# Kallikrein-5 (KLK5) in Homo sapiens [Q9Y337]

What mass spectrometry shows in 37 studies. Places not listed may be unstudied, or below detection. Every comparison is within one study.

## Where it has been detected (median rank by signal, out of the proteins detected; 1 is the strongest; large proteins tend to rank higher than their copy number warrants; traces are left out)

stratum corneum: #59 of 1800 (2 studies, 38 to 80)
skin epidermis: #95 of 240 (1 study)
sweat: #230 of 920 (2 studies)
epidermis: #280 of 820 (2 studies, 180 to 390)
organotypic epidermis: #1100 of 6700 (1 study)
skin: #900 of 2700 (6 studies, 110 to 2200)
skin organoid epidermis: #1500 of 7100 (1 study)
gastric tumor stroma: #860 of 1500 (1 study)
transplanted colon organoids: #2000 of 6700 (1 study)
bronchial epithelial cells (Homo sapiens with Severe acute respiratory syndrome-related coronavirus): #1800 of 5400 (1 study)
bronchial epithelial cells (Homo sapiens with Severe acute respiratory syndrome coronavirus 2): #2000 of 5400 (1 study)
epidermis of skin equivalent: #1800 of 3700 (1 study)
bronchial epithelial cells: #2500 of 5500 (1 study)
fibroblastic foci: #1900 of 2700 (1 study)
melanoma: #2800 of 4800 (1 study)
MCF10A cells: #3400 of 6300 (1 study)
MDA-MB-468 cells: #5600 of 11000 (1 study)
head and neck squamous cell carcinoma tumor: #5400 of 9200 (1 study)
HaCaT cells: #5300 of 8400 (1 study)

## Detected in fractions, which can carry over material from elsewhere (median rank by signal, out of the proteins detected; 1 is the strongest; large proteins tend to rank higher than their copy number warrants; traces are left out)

PC-9 cells, culture medium: #13 of 110 (1 study)
MDA-MB-468 cells, culture medium: #62 of 2400 (1 study)
keratinocytes, culture medium: #78 of 1400 (2 studies, 65 to 92)
HaCaT cells, culture medium: #85 of 1100 (3 studies, 62 to 220)
HNSCC cell lines, culture medium: #290 of 3000 (1 study)
RL95-2 cells, extracellular vesicles: #260 of 1400 (1 study)
colorectal cancer organoids, culture medium: #580 of 3700 (1 study)
HBEC34-KT cells, culture medium: #810 of 5000 (1 study)

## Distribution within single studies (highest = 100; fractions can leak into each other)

HCC1937 cells 100, HCC1954 cells 91, HCC1187 cells 54, HCC70 cells 32, down to MCF7 cells 21
HCC38 cells 100, HCC1143 cells 63, BT-20 cells 36, HCC1419 cells 18, down to MDA-MB-157 cells 11
HCC1937 cells 100, MDA-MB-468 cells 41, HCC2157 cells 18, HCC1599 cells 17, down to SUM185PE cells 14

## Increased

SARS-CoV infection vs mock, both vehicle-treated — primary normal human bronchial epithelial cells (NHBE) grown in culture — 2.2-fold (n=6)
EGFR L858R vs GFP, both with wild-type p53 — serum-free conditioned medium of human HBEC3-KT bronchial epithelial cells — 1.7-fold (n=3)
abrocitinib 4 weeks vs before treatment, lesional skin — skin tape strips from adults with moderate-to-severe atopic dermatitis, abrocitinib arm — 2.5-fold (n=11)

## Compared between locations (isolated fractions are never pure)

fibroblastic foci vs IPF alveoli — laser-capture microdissected formalin-fixed lung tissue from humans — 2.2-fold lower (n=12)